Foxk2 – Forkhead box protein K2, Mus musculus

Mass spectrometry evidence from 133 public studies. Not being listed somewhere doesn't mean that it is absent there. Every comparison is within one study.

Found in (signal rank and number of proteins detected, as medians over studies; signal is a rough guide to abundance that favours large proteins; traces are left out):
- cytotoxic T cells	no. 1200 of 6800 (3 studies, 1100 to 3900)
- Th2 cells	no. 2200 of 7200 (2 studies, 2000 to 2300)
- forebrain excitatory neurons	no. 1900 of 4700 (1 study)
- spinal cord stem cell cultures	no. 2500 of 7700 (1 study)
- MIN6 cells	no. 2700 of 8300 (1 study)
- hepatoma cells	no. 3000 of 8600 (1 study)
- retina	no. 2900 of 7300 (3 studies, 2700 to 4500)
- cortical neurons	no. 2700 of 6500 (4 studies, 2200 to 4100)
- ML-1 cells	no. 2900 of 7000 (1 study)
- cortex	no. 2900 of 6700 (1 study)
- somites	no. 3000 of 7500 (1 study)
- lung tumor	no. 2600 of 5500 (1 study)
- Th17 cells	no. 2700 of 6000 (1 study)
- anterior presomitic mesoderm	no. 3100 of 7500 (1 study)
- mIMCD3 cells	no. 2600 of 5400 (1 study)
- CD4+ T cells	no. 3100 of 7500 (2 studies, 2400 to 3800)
- E0771 cells	no. 2800 of 6000 (1 study)
- intestinal crypts	no. 2300 of 4100 (1 study)
- posterior presomitic mesoderm	no. 3100 of 7400 (1 study)
- Hepa 1-6 cells	no. 3300 of 7800 (1 study)
- cerebellum	no. 3100 of 6000 (3 studies, 3000 to 3200)
- activated B cells	no. 3600 of 7800 (2 studies, 2300 to 5000)
- embryonic cerebral cortex	no. 3400 of 6200 (2 studies, 3000 to 3700)
- lung	no. 4300 of 9700 (1 study)
- Pfa1 cells	no. 2800 of 4100 (1 study)
- pluripotent stem cells	no. 3700 of 7000 (1 study)
- B16 cells	no. 3300 of 5600 (1 study)
- RAW264.7 cells	no. 3500 of 6200 (1 study)
- cerebral cortex	no. 3700 of 6900 (4 studies, 3300 to 5900)
- embryonic stem cells	no. 3600 of 6200 (8 studies, middle half 3400 to 4300)
- CD8+ T cells	no. 3700 of 6800 (7 studies, 2000 to 4800)
- neuroblastoma tumor	no. 4100 of 8200 (2 studies, 3800 to 4400)
- hippocampus	no. 3800 of 6700 (4 studies, 2900 to 5400)
- glomerulus	no. 3700 of 6300 (1 study)
- MH22a cells	no. 3700 of 6300 (1 study)
- spinal cord neural stem cells	no. 3400 of 5400 (1 study)
- astrocytes	no. 3700 of 6100 (1 study)
- NIH-3T3 cells	no. 3700 of 6200 (2 studies)
- J774A.1 cells	no. 3600 of 5900 (1 study)
- hematopoietic progenitor cells	no. 3900 of 6600 (1 study)
- tenocytes	no. 3800 of 6200 (1 study)
- muscle stem cells	no. 4000 of 6900 (1 study)
- kidney	no. 4000 of 6800 (1 study)
- microglia	no. 4000 of 6700 (4 studies, 2700 to 5700)
- T cells	no. 4300 of 7400 (1 study)
- immortalized bone marrow-derived macrophages	no. 3800 of 5700 (2 studies, 3300 to 4300)
- BMA3.1A7 cells	no. 3700 of 5500 (1 study)
- kidney glomerulus	no. 4700 of 8800 (1 study)
- small cell lung cancer cells	no. 3800 of 5700 (1 study)
- cardiac outflow tract	no. 4000 of 6200 (1 study)
- lung fibroblasts	no. 4300 of 7100 (1 study)
- embryonic fibroblasts	no. 4300 of 6800 (9 studies, middle half 3600 to 4600)
- Neuro-2a cells	no. 4400 of 7200 (2 studies, 4100 to 4800)
- B cells	no. 4400 of 7200 (2 studies, 4200 to 4600)
- brain	no. 4800 of 8500 (4 studies, 3600 to 5100)
- ovary	no. 4700 of 7900 (1 study)
- B16-F10 cells	no. 4500 of 7400 (1 study)
- C2C12 cells	no. 4500 of 7200 (1 study)
- primary neurons	no. 5100 of 9200 (1 study)
- IMG microglial cells	no. 4700 of 7800 (2 studies, 4000 to 5400)
- mast cells	no. 4600 of 6600 (1 study)
- lymph node T cells	no. 4900 of 7000 (1 study)
- blood progenitor cells	no. 5300 of 8300 (1 study)
- colon	no. 5800 of 9400 (2 studies, 5800 to 5900)
- bone marrow-derived macrophages	no. 5400 of 8000 (2 studies, 5300 to 5500)
- forebrain	no. 5300 of 7600 (1 study)
- hippocampal neurons	no. 5500 of 8000 (1 study)
- thalamus	no. 6100 of 8800 (1 study)

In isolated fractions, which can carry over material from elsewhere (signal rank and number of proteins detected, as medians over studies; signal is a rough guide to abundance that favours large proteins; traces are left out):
- embryonic stem cells, nuclear extract	no. 1000 of 3800 (1 study)
- pluripotent stem cells, chromatin	no. 1300 of 5600 (1 study)
- embryonic stem cells, chromatin	no. 1700 of 7900 (1 study)
- C2C12 cells, nucleus	no. 1600 of 5800 (1 study)
- embryonic stem cells, nucleus	no. 1900 of 6700 (1 study)

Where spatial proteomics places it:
- nucleus, including nuclear pore complex	cortical neurons

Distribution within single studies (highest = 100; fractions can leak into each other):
- microglia 100, cultured microglia 10, BV-2 cells 7
- fractions of neural stem cells: nucleus 100, whole 42, cytosol 29

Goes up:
- LPS + IL-4 stimulation vs naive — primary B cells from mouse lymph nodes, activated in culture — 3.8x (n=3)
- activated vs naive — primary B cells from mouse lymph nodes — 2.2x (n=3)
- LPS and IL-4 (24 h) vs naive — CD19+ B cells sorted from lymph nodes of adult C57BL/6 mice — 2x (n=3)
- anti-CD40 + IL-4 (40 h) vs naive — B cells purified from lymph nodes of adult C57BL/6 mice — 3.8x (n=3)
- anti-IgM (40 h) vs naive — B cells purified from lymph nodes of adult C57BL/6 mice — 2.2x (n=3)
- anti-IgM + anti-CD40 (40 h) vs naive — B cells purified from lymph nodes of adult C57BL/6 mice — 2.5x (n=3)
- anti-IgM + anti-CD40 + IL-4 (40 h) vs naive — B cells purified from lymph nodes of adult C57BL/6 mice — 3.6x (n=3)
- anti-IgM + IL-4 (40 h) vs naive — B cells purified from lymph nodes of adult C57BL/6 mice — 4.3x (n=3)
- CD3/CD28 stimulation for 48 h vs not stimulated, Foxk1 knockout — CD8+ T cells from wild-type mice — 3.3x (n=4)
- CYLD-deficient vs wild-type, day 4 of reprogramming — mouse embryonic fibroblasts and early iPSC colonies during reprogramming with Yamanaka factors — 3.3x (n=3)
- epiblast-like cells (48 h differentiation) vs naive embryonic stem cells, both wild type — epiblast-like cells differentiated for 48 h from mouse J1 embryonic stem cells vs naive mouse J1 embryonic stem cells cultured in 2i/LIF — 1.6x (n=3)
- wild-type Citrobacter rodentium infection vs uninfected — intestinal epithelial cells isolated from the colon of mice — 1.8x (n=2)

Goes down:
- Myc knockout vs control — splenic follicular B cells from mice, sorted and activated in culture with anti-IgM and IL-4 for 24 h — 1.6x (n=3)
- rapamycin vs no rapamycin, both with anti-IgM + anti-CD40 + IL-4 — primary B cells from mouse lymph nodes, activated in culture — 2.3x (n=3)
- midostaurin (100 nM, 24 h) vs untreated — subcellular fractions of mouse Ba/F3 cells expressing FLT3-ITD in the juxtamembrane domain — 1.8x (n=3)
- 4 weeks vs 1 week of age — brain of C57BL/6J mice — 2.2x (n=9)
- IgE and IL-4 vs untreated — cultured primary mouse mast cells — 1.8x (n=4)
- osmotic stress (sucrose 450 mosm/L, 24 h) vs control medium, both Bpgm knockdown — mouse embryonic fibroblast (MEF) cells — 2.6x (n=5)

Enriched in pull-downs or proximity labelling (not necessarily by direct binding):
- FLAG-C18ORF25 pull-down vs FLAG-GFP alone, basal state — anti-FLAG pull-downs from mouse C2C12 myotubes expressing FLAG-C18ORF25 vs anti-FLAG pull-downs from mouse C2C12 myotubes expressing FLAG-GFP — 24x (n=4)
- MECP2 BioID pull-down vs luciferase BioID control — BioID streptavidin pull-downs from cultured mouse cortical neurons — 3.2x (n=3)
- TAF3 reader-BASU pull-down vs nuclear BASU alone — streptavidin pull-downs of nuclear lysates from mouse embryonic stem cells expressing BASU-tagged constructs — 2.5x (n=4)
- flow-sorted mitotic chromosomes vs mitotic lysate pellet — mitotic lysate pellet of metaphase-arrested mouse E14Tg2a embryonic stem cells — 4.2x (n=3)

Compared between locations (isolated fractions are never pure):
- nucleus vs whole cell input — mouse neural stem cells — 2.4x higher (n=4)
- nucleus vs cytosol — mouse neural stem cells — 3.4x higher (n=4)

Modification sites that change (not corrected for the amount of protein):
- S190 phosphorylation (Q3UCQ1): JAK2 V617F vs wild-type JAK2, both untreated — mouse Ba/F3 pro-B cells expressing JAK2 — 3.9x higher (n=4)
- S190 phosphorylation (Q3UCQ1): 72 h of epiblast-like cell induction vs untreated — mouse embryonic stem cells (E14TG2a) differentiated towards epiblast-like cells — 4.5x lower (n=4)
- S230 phosphorylation (Q3UCQ1): HBSS starvation (1 h) vs fed DMEM, in ULK1-re-expressing cells — ULK1/ULK2 double knockout mouse embryonic fibroblasts — 1.7x higher (n=5)
- S360 phosphorylation (Q3UCQ1): JAK2 V617F vs wild-type JAK2, both untreated — mouse Ba/F3 pro-B cells expressing JAK2 — 3.6x lower (n=4)
- S360 phosphorylation (Q3UCQ1): 72 h of epiblast-like cell induction vs untreated — mouse embryonic stem cells (E14TG2a) differentiated towards epiblast-like cells — 3.8x higher (n=4)
- S364 phosphorylation (Q3UCQ1): quizartinib (24 h) vs untreated — mouse Ba/F3 cells expressing FLT3-ITD with the insertion in the juxtamembrane domain — 1.7x lower (n=4)
- S364 phosphorylation (Q3UCQ1): HBSS starvation (1 h) vs fed DMEM, in ULK1-re-expressing cells — ULK1/ULK2 double knockout mouse embryonic fibroblasts — 1.6x lower (n=5)
- S385 phosphorylation (Q3UCQ1): quizartinib (24 h) vs untreated — mouse Ba/F3 cells expressing FLT3-ITD with the insertion in the juxtamembrane domain — 3.1x lower (n=4)
- S385 phosphorylation (Q3UCQ1): HBSS starvation (1 h) vs fed DMEM, in ULK1-re-expressing cells — ULK1/ULK2 double knockout mouse embryonic fibroblasts — 3.2x lower (n=5)
- S385 phosphorylation (Q3UCQ1): 30 min of epiblast-like cell induction vs untreated — mouse embryonic stem cells (E14TG2a) differentiated towards epiblast-like cells — 4.3x higher (n=4)
- S385 phosphorylation (Q3UCQ1): 1 h of epiblast-like cell induction vs untreated — mouse embryonic stem cells (E14TG2a) differentiated towards epiblast-like cells — 3.5x higher (n=4)
- S385 phosphorylation (Q3UCQ1): 6 h of epiblast-like cell induction vs untreated — mouse embryonic stem cells (E14TG2a) differentiated towards epiblast-like cells — 5.6x higher (n=4)
- S385 phosphorylation (Q3UCQ1): 72 h of epiblast-like cell induction vs untreated — mouse embryonic stem cells (E14TG2a) differentiated towards epiblast-like cells — 7x higher (n=4)
- S389 phosphorylation (Q3UCQ1): LY2090314 (100 nM, 20 min) vs DMSO — mouse 3T3-L1 adipocytes differentiated in culture — 5.4x higher (n=4)
- S389 phosphorylation (Q3UCQ1): insulin (100 nM, 10 min) vs no insulin, in MPQ-treated cells — mouse 3T3-L1 adipocytes differentiated in culture — 1.6x higher (n=4)
- S389 phosphorylation (Q3UCQ1): HBSS starvation (1 h) vs fed DMEM, in ULK1-re-expressing cells — ULK1/ULK2 double knockout mouse embryonic fibroblasts — 1.9x lower (n=5)
- S389 phosphorylation (UID30647): 0.1 Gy X-rays vs unirradiated, 0.5 h after irradiation — mouse IB10 embryonic stem cells — 1.6x lower (n=6)
- S389 phosphorylation (Q3UCQ1): pilocarpine-induced status epilepticus vs mock treatment, both 4 h after, diazepam given to both — hippocampus of adult male C57BL/6N mice — 1.4x higher (n=4)
- S415 phosphorylation (Q3UCQ1): LY2090314 (100 nM, 20 min) vs DMSO — mouse 3T3-L1 adipocytes differentiated in culture — quantified only in DMSO control (n=4)
- S415 phosphorylation (Q3UCQ1): EPO vs untreated, wild-type JAK2 — mouse Ba/F3 pro-B cells expressing JAK2 — 2.4x lower (n=4)
- S415 phosphorylation (Q3UCQ1): ruxolitinib and EPO vs EPO alone, wild-type JAK2 — mouse Ba/F3 pro-B cells expressing JAK2 — 2.7x higher (n=4)
- S415 phosphorylation (Q3UCQ1): quizartinib (24 h) vs untreated — mouse Ba/F3 cells expressing FLT3-ITD with the insertion in the juxtamembrane domain — 2.6x higher (n=4)
- S415 phosphorylation (UID101362): 0.1 Gy X-rays vs unirradiated, 24 h after irradiation — mouse IB10 embryonic stem cells — 2x lower (n=6)
- S419 phosphorylation (Q3UCQ1): insulin stimulation vs no insulin, both untreated — 3T3-L1 adipocytes differentiated in culture from fibroblasts — 1.7x lower (n=4)
- S419 phosphorylation (Q3UCQ1): insulin (100 nM, 10 min) vs no insulin, in dexamethasone-treated cells — mouse 3T3-L1 adipocytes differentiated in culture — quantified only in dex insulin (n=4)
- S419 phosphorylation (Q3UCQ1): day 3 vs day 1 after plating, Erk1 R84H — mouse NIH3T3 cell clones stably expressing human Erk1 — 5.9x lower (n=3)
- S423 phosphorylation (Q3UCQ1): chronic insulin vs untreated, both insulin-stimulated — mouse 3T3-L1 adipocytes differentiated in culture — 7.3x higher (n=4)
- S526 phosphorylation (Q3UCQ1): HBSS starvation (1 h) vs fed DMEM, in ULK1-re-expressing cells — ULK1/ULK2 double knockout mouse embryonic fibroblasts — 2.4x lower (n=5)
- T380 phosphorylation (Q3UCQ1): quizartinib (24 h) vs untreated — mouse Ba/F3 cells expressing FLT3-ITD with the insertion in the juxtamembrane domain — 2.1x lower (n=4)
- T380 phosphorylation (Q3UCQ1): HBSS starvation (1 h) vs fed DMEM, in ULK1-re-expressing cells — ULK1/ULK2 double knockout mouse embryonic fibroblasts — 2.3x lower (n=5)